Title: Pan-caspase inhibitor Q-VD-OPh versus vehicle in cultured normal human epidermal keratinocytes

Primary human neonatal foreskin keratinocytes were treated with Q-VD-OPh, a broad-spectrum irreversible caspase inhibitor, or with DMSO vehicle, and whole-cell proteins were compared by label-free mass spectrometry. The study proposes that RNase L activates caspase-1, which cleaves the TLR3 adaptor TRIF (TICAM1) and so restrains innate immune signalling and hair follicle regeneration; blocking caspases is expected to lift this brake.

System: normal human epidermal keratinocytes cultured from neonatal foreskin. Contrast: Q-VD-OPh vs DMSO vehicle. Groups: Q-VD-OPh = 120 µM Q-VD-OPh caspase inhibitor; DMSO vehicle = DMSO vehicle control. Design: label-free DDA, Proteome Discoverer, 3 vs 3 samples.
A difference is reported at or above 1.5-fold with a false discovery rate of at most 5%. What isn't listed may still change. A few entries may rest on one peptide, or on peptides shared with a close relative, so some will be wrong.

Of 2975 proteins tested, 90 were higher and 73 lower in “Q-VD-OPh” than in “DMSO vehicle”.

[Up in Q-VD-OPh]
symbol,protein,fold change,same direction in,q
CELF1,CUGBP Elav-like family member 1,23x,3/3,0.0005
SLC39A1,Zinc transporter ZIP1,17x,3/3,0.0009
WIPF3,WAS/WASL-interacting protein family member 3,7.2x,3/3,0.006
MAPK1,Mitogen-activated protein kinase 1,6.8x,3/3,0.006
DEK,Protein DEK,5.2x,3/3,0.02
TMEM132A,Transmembrane protein 132A,4.9x,3/3,0.005
MRPL57,Large ribosomal subunit protein mL63,4.6x,3/3,0.02
PTPRK,Receptor-type tyrosine-protein phosphatase kappa,4.3x,3/3,0.006
MAP10,Microtubule-associated protein 10,4.1x,3/3,0.02
VSIG8,V-set and immunoglobulin domain-containing protein 8,3.8x,3/3,0.006
KCNK6,Potassium channel subfamily K member 6,3.5x,3/3,0.006
GABARAP,Gamma-aminobutyric acid receptor-associated protein,3.5x,3/3,0.007
M0R1B8,Uncharacterized protein,3.4x,3/3,0.04
SLC7A11,Cystine/glutamate transporter,3.3x,3/3,0.01
DIP2B,Disco-interacting protein 2 homolog B,3.2x,3/3,0.02
CLDN1,Claudin-1,3.1x,3/3,0.003
SEMA3C,Semaphorin-3C,3x,3/3,0.003
TNFAIP3,Tumor necrosis factor alpha-induced protein 3,3x,3/3,0.04
PSME3,Proteasome activator complex subunit 3,2.9x,3/3,0.03
AUP1,Lipid droplet-regulating VLDL assembly factor AUP1,2.8x,3/3,0.05
ABCC1,Multidrug resistance-associated protein 1,2.8x,3/3,0.01
GMPS,GMP synthase [glutamine-hydrolyzing],2.7x,3/3,0.04
AKAP8L,A-kinase anchor protein 8-like,2.6x,3/3,0.05
GPRC5A,Retinoic acid-induced protein 3,2.6x,3/3,0.03
NIP7,60S ribosome subunit biogenesis protein NIP7 homolog,2.6x,3/3,0.05
COG3,Conserved oligomeric Golgi complex subunit 3,2.6x,3/3,0.04
CLDN6,Claudin-6,2.5x,3/3,0.006
HK2,Hexokinase-2,2.5x,3/3,0.03
OLA1,Obg-like ATPase 1,2.5x,3/3,0.02
BCL2A1,Bcl-2-related protein A1,2.5x,3/3,0.05
SQSTM1,Sequestosome-1,2.5x,3/3,0.001
ADGRG1,Adhesion G-protein coupled receptor G1,2.4x,3/3,0.006
PERP,p53 apoptosis effector related to PMP-22,2.4x,3/3,0.04
EIF3B,Eukaryotic translation initiation factor 3 subunit B,2.3x,3/3,0.003
EPCAM,Epithelial cell adhesion molecule,2.3x,3/3,0.04
MRPL28,Large ribosomal subunit protein bL28m,2.3x,3/3,0.04
PLAUR,Urokinase plasminogen activator surface receptor,2.1x,3/3,0.03
MAP1LC3B,Microtubule-associated protein 1 light chain 3 beta,2.1x,3/3,0.006
FUBP1,Far upstream element-binding protein 1,2.1x,3/3,0.05
ZBTB4,Zinc finger and BTB domain-containing protein 4,2.1x,3/3,0.02
CNDP2,Cytosolic non-specific dipeptidase,2.1x,3/3,0.04
PARP1,Poly [ADP-ribose] polymerase 1,2x,3/3,0.03
LRRC8C,Volume-regulated anion channel subunit LRRC8C,2x,3/3,0.006
TACSTD2,Tumor-associated calcium signal transducer 2,2x,3/3,0.005
LAPTM4A,Lysosomal-associated transmembrane protein 4A,2x,3/3,0.02
LGMN,Legumain,1.9x,3/3,0.03
ERLIN2,Erlin-2,1.9x,3/3,0.006
ORMDL2,ORM1-like protein 2,1.9x,3/3,0.04
PRSS8,Prostasin,1.9x,3/3,0.05
NCOA4,Nuclear receptor coactivator 4,1.8x,3/3,0.05
NBR1,Next to BRCA1 gene 1 protein,1.8x,3/3,0.04
SPINT1,Kunitz-type protease inhibitor 1,1.8x,3/3,0.05
DDX17,Probable ATP-dependent RNA helicase DDX17,1.7x,3/3,0.03
CFAP46,Cilia- and flagella-associated protein 46,1.7x,3/3,0.04
GABARAPL2,Gamma-aminobutyric acid receptor-associated protein-like 2,1.7x,3/3,0.01
TPBG,Trophoblast glycoprotein,1.7x,3/3,0.02
MYADM,Myeloid-associated differentiation marker,1.7x,3/3,0.05
ASAP1,"Arf-GAP with SH3 domain, ANK repeat and PH domain-containing protein 1",1.7x,3/3,0.04
COTL1,Coactosin-like protein,1.7x,3/3,0.05
IFNGR1,Interferon gamma receptor 1,1.7x,3/3,0.04
STX6,Syntaxin-6,1.6x,3/3,0.03
ACSL1,Long-chain-fatty-acid--CoA ligase 1,1.6x,3/3,0.02
MTHFD2,"Bifunctional methylenetetrahydrofolate dehydrogenase/cyclohydrolase, mitochondrial",1.6x,3/3,0.04
CD81,Tetraspanin,1.6x,3/3,0.04
FKBP4,Peptidyl-prolyl cis-trans isomerase FKBP4,1.5x,3/3,0.05
CDH3,Cadherin-3,1.5x,3/3,0.04

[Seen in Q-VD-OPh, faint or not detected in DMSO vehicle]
gene name,name,replicates detected
PTGES,Prostaglandin E synthase,3/3
PCCA,"Propionyl-CoA carboxylase alpha chain, mitochondrial",3/3
DNAJC19,Mitochondrial import inner membrane translocase subunit TIM14,3/3
GJB4,Gap junction beta-4 protein,3/3
DHRS4,Dehydrogenase/reductase SDR family member 4,3/3
ANKAR,Ankyrin and armadillo repeat-containing protein,3/3
PRRC2C,Protein PRRC2C,3/3
MARVELD3,MARVEL domain-containing protein 3,3/3
IGFBP7,Insulin-like growth factor-binding protein 7,3/3
EXOSC5,Exosome complex component RRP46,3/3
ECHDC3,"Enoyl-CoA hydratase domain-containing protein 3, mitochondrial",3/3
HBEGF,Proheparin-binding EGF-like growth factor,3/3
GINM1,Glycoprotein integral membrane protein 1,3/3
CUL4A,Cullin-4A,3/3
CMIP,C-Maf-inducing protein,3/3
MFAP1,Microfibrillar-associated protein 1,3/3
RAB11FIP1,Rab11 family-interacting protein 1,3/3
DNAJB3,DnaJ homolog subfamily B member 3,3/3
MBNL1,Muscleblind-like protein 1,3/3
NCOA5,Nuclear receptor coactivator 5,3/3
IRF2BP2,Interferon regulatory factor 2-binding protein 2,3/3
SRP19,Signal recognition particle 19 kDa protein,3/3
FAM169A,Soluble lamin-associated protein of 75 kDa,3/3
TLR2,Toll-like receptor 2,3/3

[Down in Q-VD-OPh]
gene,protein name,fold change,same direction in,q
SWAP70,Switch-associated protein 70,35x,3/3,0.0005
CTR9,RNA polymerase-associated protein CTR9 homolog,12x,3/3,0.0009
MRPS15,Small ribosomal subunit protein uS15m,11x,3/3,0.05
EVPL,Envoplakin,10x,3/3,0.003
ITPRID2,Protein ITPRID2,8.2x,3/3,0.02
WDR77,Methylosome protein WDR77,7.4x,3/3,0.0009
TTYH3,Protein tweety homolog 3,5.9x,3/3,0.002
NUDCD2,NudC domain-containing protein 2,4.8x,3/3,0.006
COL6A3,Collagen alpha-3(VI) chain,4.5x,3/3,0.03
TBL1XR1,F-box-like/WD repeat-containing protein TBL1XR1,4.3x,3/3,0.02
ABHD17B,Alpha/beta hydrolase domain-containing protein 17B,4.2x,3/3,0.005
FADS2,Acyl-CoA 6-desaturase,4.1x,3/3,0.006
CENPQ,Centromere protein Q,4x,3/3,0.01
PCBP4,Poly(rC)-binding protein 4,3.7x,3/3,0.02
PPAN-P2RY11,HCG2039996,3.7x,3/3,0.0005
GPC1,Glypican-1,3.5x,3/3,0.01
IVD,Isovaleryl-CoA dehydrogenase isoform 1,3.4x,3/3,0.05
CNTN1,Contactin-1,3x,3/3,0.04
LGALS1,Galectin-1,2.7x,3/3,0.007
GCSH,"Glycine cleavage system H protein, mitochondrial",2.7x,3/3,0.04
MSMO1,Methylsterol monooxygenase 1,2.7x,3/3,0.003
RAD21,Double-strand-break repair protein rad21 homolog,2.6x,3/3,0.04
VASP,Vasodilator-stimulated phosphoprotein,2.5x,3/3,0.009
POLR1C,DNA-directed RNA polymerases I and III subunit RPAC1,2.4x,3/3,0.02
LRRFIP1,Leucine-rich repeat flightless-interacting protein 1,2.3x,3/3,0.02
HTRA1,Serine protease HTRA1,2.3x,3/3,0.03
HIBCH,"3-hydroxyisobutyryl-CoA hydrolase, mitochondrial",2.3x,3/3,0.04
MINPP1,Multiple inositol polyphosphate phosphatase 1,2.2x,3/3,0.03
LCA5,Lebercilin,2.2x,3/3,0.03
CLEC16A,Protein CLEC16A,2.1x,3/3,0.03
HDLBP,Vigilin,2.1x,3/3,0.05
P3H1,Prolyl 3-hydroxylase 1,2x,3/3,0.05
ANXA4,Annexin A4,1.9x,3/3,0.03
USP39,Ubiquitin carboxyl-terminal hydrolase 39,1.9x,3/3,0.03
CYP51A1,Lanosterol 14-alpha demethylase,1.9x,3/3,0.05
MYO5A,Unconventional myosin-Va,1.9x,3/3,0.03
ITGA3,Integrin alpha-3,1.8x,3/3,0.006
FGFBP1,Fibroblast growth factor-binding protein 1,1.8x,3/3,0.03
LIPA,Lysosomal acid lipase/cholesteryl ester hydrolase,1.8x,3/3,0.03
ACADM,"Acyl-Coenzyme A dehydrogenase, C-4 to C-12 straight chain, isoform CRA_a",1.7x,3/3,0.03
LGALS3BP,Galectin-3-binding protein,1.6x,3/3,0.03
P4HB,Protein disulfide-isomerase,1.6x,3/3,0.03
PYCR2,Pyrroline-5-carboxylate reductase 2,1.6x,3/3,0.04
CD59,CD59 glycoprotein,1.6x,3/3,0.04
CAPN1,Calpain-1 catalytic subunit,1.6x,3/3,0.03
ATIC,Bifunctional purine biosynthesis protein ATIC,1.5x,3/3,0.04
PLOD1,"Procollagen-lysine,2-oxoglutarate 5-dioxygenase 1",1.5x,3/3,0.03
NDUFB9,NADH dehydrogenase [ubiquinone] 1 beta subcomplex subunit 9,1.5x,3/3,0.03

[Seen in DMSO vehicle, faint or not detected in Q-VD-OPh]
symbol,protein name,replicates detected
PRKAR1B,cAMP-dependent protein kinase type I-beta regulatory subunit,3/3
UAP1,UDP-N-acetylhexosamine pyrophosphorylase,3/3
SYNM,"Desmuslin, isoform CRA_a",3/3
PLA2G6,85/88 kDa calcium-independent phospholipase A2,3/3
MCAM,Cell surface glycoprotein MUC18,3/3
LARP4B,La-related protein 4B,3/3
NLN,"Neurolysin, mitochondrial",3/3
ADAMTS6,A disintegrin and metalloproteinase with thrombospondin motifs 6,3/3
TINF2,TERF1-interacting nuclear factor 2,3/3
CHMP4B,Charged multivesicular body protein 4b,3/3
SRSF6,Serine/arginine-rich splicing factor 6,3/3
PRPF4,U4/U6 small nuclear ribonucleoprotein Prp4,3/3
RCN2,Reticulocalbin-2,3/3
DHX29,ATP-dependent RNA helicase DHX29,3/3
GAS6,Growth arrest-specific protein 6,3/3
POLR1A,DNA-directed RNA polymerase I subunit RPA1,3/3
SDR16C5,Epidermal retinol dehydrogenase 2,3/3
ELFN1,Protein ELFN1,3/3
COL1A2,Collagen alpha-2(I) chain,3/3
MOSPD2,Motile sperm domain-containing protein 2,3/3
POGLUT2,Protein O-glucosyltransferase 2,3/3
DIABLO,Diablo IAP-binding mitochondrial protein,3/3
ELMSAN1,ELM2 and SANT domain-containing protein 1,3/3
MC2R,Adrenocorticotropic hormone receptor,3/3
ARMC10,Armadillo repeat-containing protein 10,3/3

Raised proteins include the NF-kappaB-induced feedback regulator TNFAIP3 (A20), the urokinase receptor PLAUR and the cystine transporter SLC7A11, while envoplakin, a cornified-envelope precursor of differentiating keratinocytes, falls about tenfold. Proteins reported in only one group are usually near the detection limit and deserve caution. The inhibitor was used at a high concentration, so effects not mediated by caspases cannot be excluded.